## Gastrin-releasing peptide (Grp) in Mus musculus

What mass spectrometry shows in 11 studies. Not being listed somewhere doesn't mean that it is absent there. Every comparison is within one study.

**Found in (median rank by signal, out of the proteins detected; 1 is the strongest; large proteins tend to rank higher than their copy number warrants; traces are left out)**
cerebrospinal fluid; #840 of 1900 (3 studies, 740 to 940)
large intestine; #1900 of 7300 (1 study)
hippocampal neurons; #3700 of 8000 (1 study)
stomach; #3700 of 7700 (3 studies, 1400 to 4000)
colon; #4800 of 8800 (3 studies, 4300 to 5400)

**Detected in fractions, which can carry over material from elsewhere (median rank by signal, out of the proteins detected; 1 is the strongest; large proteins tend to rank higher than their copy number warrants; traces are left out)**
brain, peptide fraction (molecular weight cut-off filtrate); #200 of 680 (1 study)

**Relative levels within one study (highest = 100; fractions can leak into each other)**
stomach 100, large intestine 60, small intestine 15, brain 13